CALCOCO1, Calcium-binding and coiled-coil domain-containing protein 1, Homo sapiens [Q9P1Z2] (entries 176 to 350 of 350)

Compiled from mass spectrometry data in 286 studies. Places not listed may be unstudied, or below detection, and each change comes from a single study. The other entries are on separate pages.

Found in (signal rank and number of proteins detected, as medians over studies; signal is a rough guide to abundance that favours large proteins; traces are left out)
- pancreatic cancer cells: #4700 of 7000 (2 studies, 4100 to 5200)
- HMy2.C1R cells: #4900 of 7700 (1 study)
- SW620 cells: #5000 of 7900 (1 study)
- H460 cells: #4600 of 6500 (1 study)
- HEK293 Flp-In cells: #5200 of 8400 (1 study)
- DAOY cells: #4700 of 7000 (1 study)
- HEK293T cells: #4800 of 7300 (9 studies, middle half 4200 to 4900)
- NALM-6 cells: #5100 of 8100 (1 study)
- iPSC-derived neural cells: #5200 of 8300 (1 study)
- A549-hACE2 cells: #4700 of 6700 (1 study)
- HAP1 cells: #5000 of 7600 (1 study)
- HT-29 cells: #5500 of 9100 (3 studies, 920 to 6100)
- A549-hACE2 cells (Homo sapiens with Severe acute respiratory syndrome coronavirus 2): #4700 of 6700 (1 study)
- HUVEC: #5100 of 7900 (2 studies, 4300 to 6000)
- LP-1 cells: #5200 of 8100 (1 study)
- OPM-2 cells: #5200 of 8100 (1 study)
- cultured cancer cells: #5300 of 8300 (1 study)
- T-ALL cells: #5000 of 7500 (1 study)
- Jurkat cells: #5400 of 8400 (2 studies, 4500 to 6200)
- giant cell tumor of bone cells: #4900 of 7000 (1 study)
- D283 Med cells: #5700 of 9600 (1 study)
- melanoma cells: #5100 of 7400 (1 study)
- U2OS cells: #5600 of 8700 (2 studies, 4700 to 6500)
- iPSC-derived neuronal cells: #5200 of 7600 (1 study)
- LS180 cells: #6300 of 11000 (1 study)
- HMC3 cells: #5600 of 8200 (1 study)
- PSN1 cells: #5800 of 8900 (1 study)
- lymphoma cell lines: #6200 of 9100 (1 study)

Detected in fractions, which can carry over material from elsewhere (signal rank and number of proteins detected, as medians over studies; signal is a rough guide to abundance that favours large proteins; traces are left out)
- K562 cells, lysosomal insoluble fraction: #540 of 3600 (1 study)
- MRC-5 cells, membranes: #770 of 2800 (1 study)
- HEK293T cells, lysosomes: #790 of 2700 (1 study)
- IMR-90 cells, insoluble fraction: #1500 of 7300 (1 study)
- A549 cells, late endosomes (Homo sapiens with Influenza A virus): #1500 of 7200 (1 study)
- angular gyrus, sarkosyl-insoluble fraction: #2000 of 7500 (1 study)

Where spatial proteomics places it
- cytosol: U2OS cells, NCI-H2009 cells, HEK293 cells
- centrosome: HEK293 cells

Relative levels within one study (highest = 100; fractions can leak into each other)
- BT-549 cells 100, HCC1187 cells 73, HCC1937 cells 71, MCF7 cells 55, down to SK-BR-3 cells 24
- HCC38 cells 100, BT-20 cells 92, T47D cells 71, MCF7 cells 67, down to CAL-51 cells 47
- HCC1937 cells 100, BT-549 cells 80, MDA-MB-231 cells 43, MDA-MB-468 cells 42, down to MDA-MB-453 cells 24
- foreskin fibroblasts 100, embryoid bodies 29, induced pluripotent stem cells 29
- HT-29 cells 100, RKO cells 28, induced pluripotent stem cells 27
- foreskin fibroblasts 100, embryoid bodies 54, embryonic stem cells 44
- foreskin fibroblasts 100, embryoid bodies 69, embryonic stem cells 55
- COR-L24 cells 100, TT cells 15, KYSE-270 cells 2
- SNU-182 cells 100, HLE cells 56, PLC/PRF/5 cells 39, SNU-387 cells 38, down to Hep3B cells 9
- AsPC-1 cells 100, SW1990 cells 77, HPAC cells 41, MIA PaCa-2 cells 29, down to PANC-1 cells 12

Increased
- human 1BR3-hTERT immortalized fibroblasts | 6 Gy irradiation (48 h) vs untreated, in PBRM1 knockout cells | 1.8-fold (n=2)
- human A375 melanoma cells | vemurafenib (24 h) vs untreated | 1.9-fold (n=3)
- human ASC/TERT1 adipose-derived mesenchymal stem cells carrying an empty vector | osteogenic induction for 14 days vs growth medium (day 0), mock control cells | 2.8-fold (n=3)
- human ASC/TERT1 adipose-derived mesenchymal stem cells carrying a control shRNA vector | osteogenic induction for 14 days vs growth medium (day 0), control shRNA cells | 1.9-fold (n=3)
- primary human brain astrocytes cultured from healthy cortical tissue | SARS-CoV-2 infection vs mock | 2.1-fold (n=3)
- human CHLA-25 Ewing sarcoma cells with doxycycline-inducible EWSR1-ERG shRNA | doxycycline-induced EWSR1-ERG knockdown vs untreated | 1.6-fold (n=3)
- primary human coronary artery endothelial cells cultured for 7 days | 1% O2 vs 20% O2 for 7 days | quantified only in 1% O2 (n=5)
- cultured human cells (FamC set) | Torin vs DMSO | 1.7-fold (n=4)
- cultured human cells (FamB set) | Torin plus ATR inhibitor vs Torin alone | 2.4-fold (n=4)
- human neural stem cells differentiated in culture for 14 days vs human neural stem cells in culture | 14 days of differentiation (PBS) vs undifferentiated | 2-fold (n=3)
- FACS-sorted erythroid cells from in vitro differentiation of human CD34+ hematopoietic stem and progenitor cells | polychromatophilic stage vs late basophilic stage | 1.7-fold (n=4)
- FACS-sorted erythroid cells from in vitro differentiation of human CD34+ hematopoietic stem and progenitor cells | orthochromatic stage vs polychromatophilic stage | 1.6-fold (n=4)
- human EW-1 Ewing sarcoma cells with doxycycline-inducible EWSR1-FLI1 shRNA | doxycycline-induced EWSR1-FLI1 knockdown vs untreated | 2.5-fold (n=3)
- human EW-22 Ewing sarcoma cells with doxycycline-inducible EWSR1-FLI1 shRNA | doxycycline-induced EWSR1-FLI1 knockdown vs untreated | 1.6-fold (n=3)
- human EW-3 Ewing sarcoma cells with doxycycline-inducible EWSR1-ERG shRNA | doxycycline-induced EWSR1-ERG knockdown vs untreated | 1.8-fold (n=3)
- human EW-7 Ewing sarcoma cells with doxycycline-inducible EWSR1-FLI1 shRNA | doxycycline-induced EWSR1-FLI1 knockdown vs untreated | 2.6-fold (n=3)
- patient-derived GNS166 glioma stem cells cultured as adherent neural stem cell cultures | 5 µM FRB56 vs untreated | 1.6-fold (n=4)
- human Hap1 cells | chloroquine vs untreated | 2.2-fold (n=2)
- human HEK293T cells | chronic heat stress 39 °C for 4 days vs 37 °C, Hsp90α knockout | 2.5-fold (n=3)
- human HEK293T cells | chronic heat stress 39 °C for 4 days vs 37 °C, Hsp90β knockout | 2.1-fold (n=3)
- human HFF-1 foreskin fibroblasts | HCMV infection (48 h) vs mock, in wild-type cells | 2.8-fold (n=4)
- human HFF-1 foreskin fibroblasts | HCMV infection (72 h) vs mock, in wild-type cells | 1.7-fold (n=4)
- human HFF-1 foreskin fibroblasts | HCMV infection (48 h) vs mock, in ZAP knockout cells | 2.3-fold (n=4)
- human HFFF-TERT fibroblasts | MG132 (from 2 h after infection) vs no MG132, in vaccinia virus infection at 12 h | 1.4-fold (n=3)
- human HMC3 microglial cells | Torin2 (24 h) vs DMSO | 1.9-fold (n=3)
- human Huh7 hepatoma cells | 10 mM FAC vs untreated | 2-fold (n=4)
- human Huh7 hepatoma cells | 10 mM FAC with copper vs untreated | 1.7-fold (n=4)
- human hiPSC-derived Ngn2-induced neurons vs human hiPSCs | Ngn2-induced neurons (18 days) vs hiPSCs | 2.3-fold (n=2)
- H9 human embryonic stem cells differentiating into induced neurons by NGN2 induction | day 1 vs day 0 of neuronal differentiation | 1.8-fold (n=2)
- H9 human embryonic stem cells differentiating into induced neurons by NGN2 induction | day 4 vs day 0 of neuronal differentiation | 1.4-fold (n=2)
- H9 human embryonic stem cells differentiating into induced neurons by NGN2 induction | day 6 vs day 0 of neuronal differentiation | 1.3-fold (n=2)
- H9 human embryonic stem cells differentiating into induced neurons by NGN2 induction | day 8 vs day 0 of neuronal differentiation | 1.8-fold (n=2); this study has 3 more such comparisons
- human H9 embryonic stem cell-derived induced neurons at day 20 of differentiation | ATG12 knockout vs wild type | 6.7-fold (n=4)
- human Ff-I01 iPSCs differentiated into hepatocyte-like cells in 2D culture | day 9 of differentiation vs day 0 iPSCs | 1.4-fold (n=3)
- human K029A melanoma cells | pitavastatin (24 h) vs DMSO, in BRAF-inhibitor resistant cells | 1.5-fold (n=3)
- human K029A melanoma cells | chronic BRAF-inhibitor resistant vs parental, both DMSO-treated | 1.6-fold (n=3)
- chronically BRAF-inhibitor adapted human K029A melanoma cells | pitavastatin (24 h) vs DMSO, in LacZ-expressing cells | 1.5-fold (n=3)
- lysosomes isolated by Lyso-IP from human K562 CRISPRi cells (total lysosomal extract) | ATP6V1E1 knockdown vs non-targeting control | 7.6-fold (n=3)
- immortalized human KM155C25 skeletal muscle satellite cells | differentiation day 4 (96 h) vs proliferating myoblasts (day -1) | 1.4-fold (n=3)
- liver tissue from patients with hepatocellular carcinoma | hepatocellular carcinoma tumor vs adjacent non-tumor tissue | 2.2-fold (n=124)
- human LNCaP cells | compound T (48 h) vs DMSO | 2.2-fold (n=3)
- human MCF7 breast cancer cells | long-term estrogen-deprived (LTED) vs parental, both serum-starved and unstimulated | 2.4-fold (n=3)
- human MDA-MB-231 triple-negative breast cancer cells | cisplatin-resistant vs cisplatin-sensitive | 2.1-fold (n=3)
- human MDA-MB-231 breast cancer cells | palbociclib (7 days) vs DMSO, in serum-containing medium | 3.9-fold (n=2)
- human MDA-MB-231 breast cancer cells | palbociclib (7 days) vs DMSO, serum-free medium for the last 24 h | 2.9-fold (n=3)
- serum-free culture medium of human MDA-MB-231 breast cancer cells | palbociclib (7 days) vs DMSO | 1.4-fold (n=3)
- Mel-167 circulating melanoma tumor cell line with doxycycline-inducible CTTN shRNA | doxycycline-induced CTTN knockdown vs uninduced | 1.8-fold (n=3)
- WHO grade I meningioma tumour tissue from patients | formalin-fixed paraffin-embedded vs fresh frozen preservation | 1.7-fold (n=8)
- human MM.1S multiple myeloma cells | palbociclib (24 h) vs DMSO | 1.4-fold (n=2)
- primary human myotubes differentiated in culture from skeletal muscle myoblasts in serum-free medium | day 10 vs day 1 of differentiation, with IGF1 | 1.8-fold (n=4)
- human NCI-H1944 lung adenocarcinoma cells | IFN-γ (48 h) vs no IFN-γ, both with PTP4A1 siRNA | 1.6-fold (n=3)
- human OCI-Ly18 diffuse large B cell lymphoma cells | DOT1L inhibitor plus EZH2 inhibitor vs DMSO | 1.5-fold (n=4)
- human OMM2.5 uveal melanoma cells expressing Cas9 with a doxycycline-inducible CDS2 sgRNA | doxycycline-induced CDS2 knockout vs DMSO vehicle | 2.8-fold (n=3)
- human high-grade serous ovarian cancer cells | BCL2 inhibitor (72 h) vs DMSO | 2.3-fold (n=3)
- human OVCAR-8 ovarian cancer cells | ATG9A knockout vs sgGAL4 control | 1.8-fold (n=3)
- human PANC-1 pancreatic cancer cells | RMC-7977 (168 h) vs DMSO | 1.8-fold (n=3)
- human pancreatic ductal adenocarcinoma cells | JWJ-01-306 (5 days) vs DMSO | 1.7-fold (n=3)
- pancreatic cells differentiated in vitro from human embryonic stem cell line HUES8 | day 59 duct-like organoids vs day 13 pancreatic progenitors | 1.7-fold (n=3)
- human PC-3 prostate cancer cells | β-boswellic acid (50 µM, 48 h) vs untreated | 1.5-fold (n=3)
- human RD-ES Ewing sarcoma cells with doxycycline-inducible EWSR1-FLI1 shRNA | doxycycline-induced EWSR1-FLI1 knockdown vs untreated | 2-fold (n=3)
- human ReNcell neural stem cells differentiated into neurons | day 8 vs day 0 of neuronal induction, 2D culture | 1.4-fold (n=2)
- human ReNcell neural stem cells differentiated into neurons | day 18 vs day 0 of neuronal induction, 2D culture | 1.6-fold (n=2)
- human RPE1 cells arrested in G1 with palbociclib | palbociclib 6 days vs 2 days | 1.4-fold (n=3)
- human RPE1 cells arrested in G1 with palbociclib | palbociclib alone (enlarged) vs palbociclib plus Torin1 for 6 days | 2.3-fold (n=3)
- human RPE1 cells arrested in G1 with palbociclib | enlarged cells vs contact-inhibited cells, both in palbociclib for 6 days | 1.8-fold (n=3)
- in vitro differentiated human SGBS adipocytes | 10 µM TBBPA vs DMSO (4 days) | 1.8-fold (n=4)
- in vitro differentiated human SGBS adipocytes | 10 µM TBBPA vs DMSO (8 days) | 1.6-fold (n=4)
- retinoic acid-differentiated human SH-SY5Y neuroblastoma cells | BCH-HSP-C01 vs DMSO vehicle, in AP4B1 wild type cells | 2.7-fold (n=6)
- retinoic acid-differentiated human SH-SY5Y neuroblastoma cells | BCH-HSP-C01 vs DMSO vehicle, in AP4B1 knockout cells | 2.8-fold (n=6)
- human SH-SY5Y neuroblastoma cells | differentiation for 10 days vs undifferentiated, wild type | 2-fold (n=3)
- human SK-MEL-2 melanoma cells | CDS2 knockout vs control sgRNA | 2.7-fold (n=4)
- human SU-DHL-6 diffuse large B cell lymphoma cells | DOT1L inhibitor plus EZH2 inhibitor vs DMSO | 1.6-fold (n=4)
- PMA-differentiated human THP-1 macrophages vs human THP-1 cells | PMA-differentiated M0 macrophages vs undifferentiated THP-1 monocytes | 2.8-fold (n=3)
- small extracellular vesicles from human triple-negative breast cancer cells | chloroquine vs untreated | 2-fold (n=3)
- human naive pluripotent stem cells differentiated in 2D culture toward trophectoderm | 2% DMSO vs N2B27 medium without DMSO | 3.5-fold
- human U1 promonocytic cells latently infected with HIV-1 | prostratin vs untreated | 1.7-fold (n=3)
- human U1 promonocytic cells latently infected with HIV-1 | DON vs untreated | 1.4-fold (n=3)
- human U1 promonocytic cells latently infected with HIV-1 | DON plus prostratin vs untreated | 1.6-fold (n=3)
- human U251 glioblastoma cells under continuous temozolomide treatment | temozolomide for 6 days vs untreated | 1.8-fold (n=5)
- human U251 glioblastoma cells under continuous temozolomide treatment | temozolomide for 10 days vs untreated | 1.9-fold (n=5)
- human U2OS osteosarcoma cells | Nutlin-3a (24 h) vs DMSO, in parental cells | 2.8-fold (n=10)
- human U2OS osteosarcoma cells | Nutlin-3a (24 h) vs DMSO, in RFX7 knock-out cells | 2-fold (n=10)
- human U937 promonocytic cells | prostratin vs untreated | 1.4-fold (n=3)
- human U937 promonocytic cells | DON vs untreated | 1.5-fold (n=3)
- human U937 promonocytic cells | DON plus prostratin vs untreated | 1.7-fold (n=3)
- human UM-Chor1 chordoma cells expressing Cas9 | TBXT-inhibiting DARPin D4 vs control DARPin E3_5, both with non-targeting sgRNA | 2-fold (n=3)
- human UM-Chor1 chordoma cells expressing Cas9 | TBXT-inhibiting DARPin D4 vs control DARPin E3_5, both with IGFBP3 knockout | 1.9-fold (n=3)

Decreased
- human 22Rv1 prostate cancer cells vs human RWPE-1 benign prostate epithelial cells | 22Rv1 prostate cancer cells vs benign RWPE-1 cells, both in MEM | 2-fold (n=3)
- human A549 lung epithelial cells | A. baumannii outer membrane vesicles (100 μg/ml, 3 h) vs PBS | 1.5-fold (n=5)
- surgically resected breast tissue from patients with triple-negative breast cancer | triple-negative breast tumor vs matched adjacent non-tumor tissue | 1.7-fold (n=9)
- human clear cell renal cell carcinoma (ccRCC) cell line cells | STBD1 siRNA knockdown vs control siRNA | 1.5-fold (n=3)
- cultured human cells (FamC set) | Torin plus CK2 inhibitor vs Torin alone | 1.4-fold (n=4)
- extracellular matrix purified from cultured human dermal fibroblasts with inducible shRNA, treated with sorbitol | doxycycline-induced anti-PRSS35 shRNA vs anti-PRSS35 shRNA without doxycycline (DMSO) | 1.9-fold (n=3)
- human HCT-116 colon cancer cells | CB039 (24 h) vs DMSO | 1.5-fold (n=4)
- human HFFF-TERT fibroblasts | vaccinia virus 12 h vs 18 h mock | 1.3-fold (n=3)
- human HMC3 microglial cells | narciclasine (24 h) vs DMSO | 2.4-fold (n=3)
- day-12 induced neurons derived from human H9 embryonic stem cells | FAM134A/B/C triple knockout vs wild type | 1.4-fold (n=3)
- day-12 induced neurons derived from human H9 embryonic stem cells | FAM134A/B/C and TEX264 quadruple knockout vs wild type | 1.3-fold (n=3)
- human iPSC-derived (KOLF2.1J) neurons differentiated for 21 days | H1N1 (MOI 5, 5 days) vs mock infection | 2.5-fold (n=3)
- human Ff-I01 iPSCs differentiated into hepatocyte-like cells in 2D culture | day 21 of differentiation vs day 0 iPSCs | 1.7-fold (n=3)
- human K029A melanoma cells | pitavastatin plus GGPP vs pitavastatin alone, in BRAF-inhibitor resistant cells | 1.7-fold (n=3)
- human LNCaP prostate cancer cells vs human RWPE-1 benign prostate epithelial cells | LNCaP prostate cancer cells vs benign RWPE-1 cells, both in MEM | 3.5-fold (n=3)
- primary human hepatocytes in culture | interleukin-6 plus diclofenac vs interleukin-6 alone (6 h) | 2.1-fold (n=3)
- human RWPE-1 benign prostate epithelial cells | KSFM vs MEM culture medium in RWPE-1 cells | 2.1-fold (n=3)
- full-thickness skin biopsies from leg wounds of healthy older adults | 7 days after wounding vs 1 day after wounding | 1.4-fold (n=14)

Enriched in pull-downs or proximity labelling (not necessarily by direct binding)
- anti-p62 immunoprecipitates from human A549 cells vs IgG control immunoprecipitates from human A549 cells | p62 pull-down vs IgG control, untreated cells | 6.4-fold (n=4)
- streptavidin pull-downs of biotinylated proteins from human HEK293T cells | APEX2-HspB2 with equimolar HspB3 vs APEX2-NLS control | quantified only in HspB2 + HspB3 equimolar (n=2)
- streptavidin pull-downs of biotinylated proteins from human MRC-5/hTERT lung fibroblasts expressing TurboID fusions | TYK2-TurboID vs TurboID-GFP-NES, no IFN-α2 | quantified only in TYK2 0 min (n=3)
- streptavidin pull-downs of biotinylated proteins from human MRC-5/hTERT lung fibroblasts expressing TurboID fusions | TYK2-TurboID vs TurboID-GFP-NES, both with IFN-α2 for 20 min | 30-fold (n=3)
- streptavidin pull-downs of biotinylated proteins from human MRC-5/hTERT lung fibroblasts expressing TurboID fusions | TYK2-TurboID vs TurboID-GFP-NES, both with IFN-α2 for 120 min | quantified only in TYK2 120 min (n=3)
- anti-ITM2B immunoprecipitates from post-mortem human retina | mouse anti-ITM2B pull-down vs mouse IgG control | 11-fold (n=3, technical repeats)
- streptavidin pull-downs from VPS37A knockout human U-2 OS cells expressing FLAG-APEX2, starved for 90 min | APEX2-LC3B pull-down vs APEX2 alone | 16-fold (n=3)
- APEX2 proximity-labelling streptavidin pull-downs from human U2OS Flp-In T-REx cells expressing mitochondria-anchored FRB-FIS1 | APEX2-ULK1-K46I vs APEX2 alone, both tethered to mitochondria | 3.8-fold (n=3)

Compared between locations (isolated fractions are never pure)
- Homo sapiens A549 cells | late vs early endosomes, infected without amphotericin B | 2-fold higher (n=3)
- Homo sapiens | primary adipocytes vs stromal vascular fraction | 1.7-fold higher (n=7)
- Homo sapiens CD4+ T cells | nucleus vs cytosol, resting cells | 3.8-fold lower (n=3)
- Homo sapiens CD4+ T cells | membrane/organelle fraction vs cytosol, resting cells | 2.1-fold lower (n=3)
- Homo sapiens | fibroblasts vs iPSCs | 3.2-fold higher (n=3)
- Homo sapiens | foreskin fibroblasts vs H9 embryonic stem cells | 2.3-fold higher (n=3)
- Homo sapiens | foreskin fibroblasts vs HS980 embryonic stem cells | 1.8-fold higher (n=3)
- Homo sapiens | immortalized HCMEC/D3 cells vs primary HBMVEC | 1.7-fold higher (n=3)
- Homo sapiens | HT-29 cells vs iPSCs | 3.7-fold higher (n=3)

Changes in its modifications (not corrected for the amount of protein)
- S563 phosphorylation (Q9P1Z2): human HaCaT cells | 10% serum (10 min) vs untreated | 1.8-fold lower (n=4)
- S563 phosphorylation (Q9P1Z2): human OVCAR5 ovarian cancer cells | cisplatin for 24 h vs untreated, V5 control cells | 5.1-fold higher (n=4)
- S563 phosphorylation (Q9P1Z2): human RPE-1 retinal pigment epithelial cells | DYRK1A(WT)-SFB overexpression vs parental | 1.9-fold higher (n=4)
- S563 phosphorylation (Q9P1Z2): human RPE-1 retinal pigment epithelial cells | kinase-dead DYRK1A(K188R)-SFB vs wild-type DYRK1A-SFB overexpression | 1.5-fold lower (n=4)
- S563 phosphorylation (Q9P1Z2): human pluripotent stem cells differentiating into cerebral organoids | 4 days vs 0 min of differentiation | 1.4-fold lower (n=4)
- S563 phosphorylation (Q9P1Z2): human pluripotent stem cells differentiating into cerebral organoids | 8 days vs 0 min of differentiation | 1.3-fold lower (n=4)